== Depdc5 DEP domain containing 5, GATOR1 subcomplex subunit, Rattus norvegicus ==

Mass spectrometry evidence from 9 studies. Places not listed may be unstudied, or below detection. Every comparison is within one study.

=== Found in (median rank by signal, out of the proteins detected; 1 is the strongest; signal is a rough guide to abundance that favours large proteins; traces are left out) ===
• spinal cord; no. 2600 of 7100 (1 study)
• frontal cortex; no. 2900 of 6700 (1 study)
• neurointermediate lobe of pituitary; no. 3500 of 7300 (2 studies, 2900 to 4000)
• hippocampus; no. 4800 of 8500 (2 studies, 4600 to 5000)
• INS-1E cells; no. 6600 of 10000 (1 study)

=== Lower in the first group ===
• thapsigargin 200 nM (16 h) vs untreated [rat INS-1E insulinoma cells]: 1.4x (n=2)
• thapsigargin 200 nM (24 h) vs untreated [rat INS-1E insulinoma cells]: 1.4x (n=2)

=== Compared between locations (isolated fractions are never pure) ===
• nucleus vs total lysate [Rattus norvegicus INS-1E cells]: 3x higher (n=3)

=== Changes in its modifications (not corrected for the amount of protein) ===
• S383 phosphorylation (D4A362): hyperosmotic stress vs untreated [differentiated rat L6 myotubes]: 1.8x lower (n=3)